== hfp – Poly(U)-binding-splicing factor hfp, Drosophila melanogaster [Q8T6B9] ==

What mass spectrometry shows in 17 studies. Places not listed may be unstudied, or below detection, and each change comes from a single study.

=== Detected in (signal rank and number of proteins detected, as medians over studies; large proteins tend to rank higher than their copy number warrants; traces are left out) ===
• embryo; no. 600 of 1600 (1 study)
• S2R+ cells; no. 1200 of 4200 (1 study)
• head; no. 1900 of 5300 (3 studies, 1700 to 2000)
• prepupa; no. 2300 of 6900 (1 study)
• midgut; no. 1500 of 2400 (1 study)
• preblastoderm embryo extract; no. 1600 of 2500 (1 study)
• whole body; no. 2600 of 4900 (2 studies, 1900 to 3200)

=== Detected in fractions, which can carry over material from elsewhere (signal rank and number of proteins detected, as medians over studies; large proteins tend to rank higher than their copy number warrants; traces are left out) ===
• embryo, nucleus; no. 180 of 3600 (1 study)
• embryo, nuclear matrix; no. 250 of 1300 (1 study)
• L2-4 cells, final pellet; no. 500 of 3300 (1 study)
• L2-4 cells, chromatin; no. 770 of 3400 (1 study)
• L2-4 cells, soluble nuclear extract; no. 1100 of 3800 (1 study)
• L2-4 cells, membranes; no. 1100 of 3900 (1 study)
• S2 cells, lipid droplets; no. 1200 of 4100 (1 study)

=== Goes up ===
• dissected guts of adult male Drosophila melanogaster; P. entomophila infection (16 h) vs uninfected: 1.8× (n=5)
• dissected guts of adult female Drosophila melanogaster; P. entomophila infection (16 h) vs uninfected: 1.6× (n=5)

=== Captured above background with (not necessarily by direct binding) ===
• NeutrAvidin pull-downs of biotinylated proteins from fat body of Drosophila melanogaster larvae 6 h after wing imaginal disc ablation; cytosolic V5-TurboID vs lacZ without TurboID: quantified only in cytosolic V5-TurboID (n=3)
• oligo-dT polyA+ RNA pull-downs from Drosophila S2 cells; UV crosslinked vs non-crosslinked: 6.5× (n=3)
• nucleic acid affinity pull-downs from lysates of Drosophila melanogaster S2 cells; poly(I:C) vs poly(C): 6.5× (n=4)